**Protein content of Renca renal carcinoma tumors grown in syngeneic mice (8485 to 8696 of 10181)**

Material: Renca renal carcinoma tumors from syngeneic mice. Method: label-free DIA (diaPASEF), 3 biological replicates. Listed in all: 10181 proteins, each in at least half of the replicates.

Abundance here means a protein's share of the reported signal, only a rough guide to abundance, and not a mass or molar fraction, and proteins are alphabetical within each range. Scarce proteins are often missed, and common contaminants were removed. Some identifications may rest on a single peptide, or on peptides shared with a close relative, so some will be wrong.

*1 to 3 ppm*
Symbol,Description
Abcg1,ATP-binding cassette sub-family G member 1
Acsf3,"Malonate--CoA ligase ACSF3, mitochondrial"
Adam12,Disintegrin and metalloproteinase domain-containing protein 12
Ago3,Protein argonaute-3
Airim,AFG2-interacting ribosome maturation factor
Aldh3b3,Aldehyde dehydrogenase family 3 member B3
Alkbh2,DNA oxidative demethylase ALKBH2
Alpl,"Alkaline phosphatase, tissue-nonspecific isozyme"
Amotl2,Angiomotin-like protein 2
Appbp2,Amyloid protein-binding protein 2
Aptx,Aprataxin
Armc7,Armadillo repeat-containing protein 7
Atf3,Cyclic AMP-dependent transcription factor ATF-3
Axin1,Axin-1
Azi2,5-azacytidine-induced protein 2
Bach1,Transcription regulator protein BACH1
Bbc3,Bcl-2-binding component 3
Bcl6,B-cell lymphoma 6 protein homolog
Bok,Bcl-2-related ovarian killer protein
Brdt,Bromodomain testis-specific protein
C1qtnf5,Complement C1q tumor necrosis factor-related protein 5
C2cd3,C2 domain-containing protein 3
Cbx4,E3 SUMO-protein ligase CBX4
Cd79a,B-cell antigen receptor complex-associated protein alpha chain
Cd99l2,CD99 antigen-like protein 2
Cdc20,Cell division cycle protein 20 homolog
Cdca3,Cell division cycle-associated protein 3
Cdcp1,CUB domain-containing protein 1
Cdt1,DNA replication factor Cdt1
Celsr2,Cadherin EGF LAG seven-pass G-type receptor 2
Chchd7,Coiled-coil-helix-coiled-coil-helix domain-containing protein 7
Clspn,Claspin
Col26a1,Collagen alpha-1(XXVI) chain
Cradd,Death domain-containing protein CRADD
Creb3l2,Cyclic AMP-responsive element-binding protein 3-like protein 2
Crim1,Cysteine-rich motor neuron 1 protein
Csf2rb,Cytokine receptor common subunit beta
Csgalnact1,Chondroitin sulfate N-acetylgalactosaminyltransferase 1
Cxcr2,C-X-C chemokine receptor type 2
Cxxc4,CXXC-type zinc finger protein 4
Cyfip2,Cytoplasmic FMR1-interacting protein 2
Dcp2,m7GpppN-mRNA hydrolase
Dennd2d,DENN domain-containing protein 2D
Det1,DET1 homolog
Dgcr6,Protein DGCR6
Dmpk,Myotonin-protein kinase
Dnai7,Dynein axonemal intermediate chain 7
Dnm3,Dynamin-3
Dpy19l4,Probable C-mannosyltransferase DPY19L4
Dstyk,Dual serine/threonine and tyrosine protein kinase
Dtl,Denticleless protein homolog
Dusp6,Dual specificity protein phosphatase 6
Dync2i2,Cytoplasmic dynein 2 intermediate chain 2
Dynlt3,Dynein light chain Tctex-type 3
Efcab7,EF-hand calcium-binding domain-containing protein 7
Eif4enif1,Eukaryotic translation initiation factor 4E transporter
Endov,Endonuclease V
Eola1,Protein EOLA1
Epdr1,Mammalian ependymin-related protein 1
Etfrf1,Electron transfer flavoprotein regulatory factor 1
Evi5,Ecotropic viral integration site 5 protein
Fam222b,Protein FAM222B
Fam83g,Protein FAM83G
Fbxo33,F-box only protein 33
Fgd2,"FYVE, RhoGEF and PH domain-containing protein 2"
Fgf21,Fibroblast growth factor 21
Fundc1,FUN14 domain-containing protein 1
Fyn,Tyrosine-protein kinase Fyn
Fzd1,Frizzled-1
Gemin7,Gem-associated protein 7
Gpn2,GPN-loop GTPase 2
Gpr39,G-protein coupled receptor 39
Gstk1,Glutathione S-transferase kappa 1
Gucy1b1,Guanylate cyclase soluble subunit beta-1
Herpud2,Homocysteine-responsive endoplasmic reticulum-resident ubiquitin-like domain member 2 protein
Hmcn2,Hemicentin-2
Ice1,Little elongation complex subunit 1
Ice2,Little elongation complex subunit 2
Icoslg,ICOS ligand
Il17rb,Interleukin-17 receptor B
Ing3,Inhibitor of growth protein 3
Itgb7,Integrin beta-7
Itpripl1,"Inositol 1,4,5-trisphosphate receptor-interacting protein-like 1"
Kcnn4,Intermediate conductance calcium-activated potassium channel protein 4
Kctd13,BTB/POZ domain-containing adapter for CUL3-mediated RhoA degradation protein 1
Klhl1,Kelch-like protein 1
Klhl30,Kelch-like protein 30
Klhl7,Kelch-like protein 7
Klra2,Killer cell lectin-like receptor 2
Kremen1,Kremen protein 1
Limk2,LIM domain kinase 2
Lin37,Protein lin-37 homolog
Lnx2,Ligand of Numb protein X 2
Loxl1,Lysyl oxidase homolog 1
Lrif1,Ligand-dependent nuclear receptor-interacting factor 1
Lrp2,Low-density lipoprotein receptor-related protein 2
Lrp5,Low-density lipoprotein receptor-related protein 5
Lrp8,Low-density lipoprotein receptor-related protein 8
Lsm14b,Protein LSM14 homolog B
Ltbp4,Latent-transforming growth factor beta-binding protein 4
Lyrm7,Complex III assembly factor LYRM7
Mamdc2,MAM domain-containing protein 2
Mapk8ip3,C-Jun-amino-terminal kinase-interacting protein 3
Mast4,Microtubule-associated serine/threonine-protein kinase 4
Mboat1,Membrane-bound glycerophospholipid O-acyltransferase 1
Mfap3,Microfibril-associated glycoprotein 3
Mfsd14b,Hippocampus abundant transcript-like protein 1
Mmp19,Matrix metalloproteinase-19
Mpp7,MAGUK p55 subfamily member 7
Ms4a6c,Membrane-spanning 4-domains subfamily A member 6C
Msantd2,Myb/SANT-like DNA-binding domain-containing protein 2
Msln,Mesothelin
Mtbp,Mdm2-binding protein
Mtfr2,Mitochondrial fission regulator 2
Mysm1,Deubiquitinase MYSM1
N4bp3,NEDD4-binding protein 3
Ncoa7,Nuclear receptor coactivator 7
Ndfip2,NEDD4 family-interacting protein 2
Neil3,Endonuclease 8-like 3
Neurl4,Neuralized-like protein 4
Nfkbie,NF-kappa-B inhibitor epsilon
Nr2c1,Nuclear receptor subfamily 2 group C member 1
Nr4a3,Nuclear receptor subfamily 4 group A member 3
Nudt6,Nucleoside diphosphate-linked moiety X motif 6
Nus1,Dehydrodolichyl diphosphate synthase complex subunit Nus1
Otud3,OTU domain-containing protein 3
P01665,Ig kappa chain V-III region PC 7043
P3h4,Endoplasmic reticulum protein SC65
Papolg,Poly(A) polymerase gamma
Pcnx3,Pecanex-like protein 3
Pex7,Peroxisomal targeting signal 2 receptor
Phc1,Polyhomeotic-like protein 1
Phyhipl,Phytanoyl-CoA hydroxylase-interacting protein-like
Pkn3,Serine/threonine-protein kinase N3
Plekha1,Pleckstrin homology domain-containing family A member 1
Plekha3,Pleckstrin homology domain-containing family A member 3
Plxdc1,Plexin domain-containing protein 1
Prickle2,Prickle-like protein 2
Proc,Vitamin K-dependent protein C
Psrc1,Proline/serine-rich coiled-coil protein 1
Q3U595,Synaptic plasticity regulator PANTS
Q5EBG8,Uncharacterized protein C1orf50 homolog
Q80X32,UPF0461 protein C5orf24 homolog
Q9CR55,UPF0547 protein C16orf87 homolog
Q9D2X8,Uncharacterized protein C8orf76 homolog
Rb1,Retinoblastoma-associated protein
Rbbp8,DNA endonuclease RBBP8
Rbm4b,RNA-binding protein 4B
Recql5,ATP-dependent DNA helicase Q5
Rhbdf2,Inactive rhomboid protein 2
Rnf5,E3 ubiquitin-protein ligase RNF5
rp9,Retinitis pigmentosa 9 protein homolog
Rubcn,Run domain Beclin-1-interacting and cysteine-rich domain-containing protein
Rxra,Retinoic acid receptor RXR-alpha
Ryr3,Ryanodine receptor 3
Scimp,SLP adapter and CSK-interacting membrane protein
Scn5a,Sodium channel protein type 5 subunit alpha
Septin5,Septin-5
Sfxn4,Sideroflexin-4
Sh3d19,SH3 domain-containing protein 19
Siglec12,Sialic acid-binding Ig-like lectin 12
Sinhcaf,SIN3-HDAC complex-associated factor
Slc15a3,Solute carrier family 15 member 3
Slc22a4,Solute carrier family 22 member 4
Slc35f5,Solute carrier family 35 member F5
Slc49a3,Solute carrier family 49 member A3
Slc6a17,Sodium-dependent neutral amino acid transporter SLC6A17
Slx1b,Structure-specific endonuclease subunit SLX1
Slx4,Structure-specific endonuclease subunit SLX4
Slx4ip,Protein SLX4IP
Smad3,Mothers against decapentaplegic homolog 3
Smug1,Single-strand selective monofunctional uracil DNA glycosylase
Snca,Alpha-synuclein
Supt20h,Transcription factor SPT20 homolog
Sytl2,Synaptotagmin-like protein 2
Tafazzin,Tafazzin
Tbc1d2,TBC1 domain family member 2A
Tceal9,Transcription elongation factor A protein-like 9
Tcf20,Transcription factor 20
Terf1,Telomeric repeat-binding factor 1
Tfb2m,"Dimethyladenosine transferase 2, mitochondrial"
Tfpt,TCF3 fusion partner homolog
Tgif1,Homeobox protein TGIF1
Thap4,Peroxynitrite isomerase THAP4
Thbd,Thrombomodulin
Tll1,Tolloid-like protein 1
Tmco3,Transmembrane and coiled-coil domain-containing protein 3
Tmem268,Transmembrane protein 268
Tnfrsf12a,Tumor necrosis factor receptor superfamily member 12A
Tnfrsf1a,Tumor necrosis factor receptor superfamily member 1A
Trak1,Trafficking kinesin-binding protein 1
Trim30a,Tripartite motif-containing protein 30A
Trim34a,E3 ubiquitin-protein ligase TRIM34A
Tsc2,Tuberin
Ttc14,Tetratricopeptide repeat protein 14
Ubn2,Ubinuclein-2
Ubxn2b,UBX domain-containing protein 2B
Ulk1,Serine/threonine-protein kinase ULK1
Uqcr11,Cytochrome b-c1 complex subunit 10
Usp54,Ubiquitin carboxyl-terminal hydrolase 54
Vgll4,Transcription cofactor vestigial-like protein 4
Wdsub1,"WD repeat, SAM and U-box domain-containing protein 1"
Zdhhc18,Palmitoyltransferase ZDHHC18
Zmat3,Zinc finger matrin-type protein 3
Znf143,Zinc finger protein 143
Znf24,Zinc finger protein 24
Znf319,Zinc finger protein 319
Znf382,Zinc finger protein 382
Znf394,Zinc finger protein 394
Znf451,E3 SUMO-protein ligase ZNF451
Znf703,Zinc finger protein 703
Zscan2,Zinc finger and SCAN domain-containing protein 2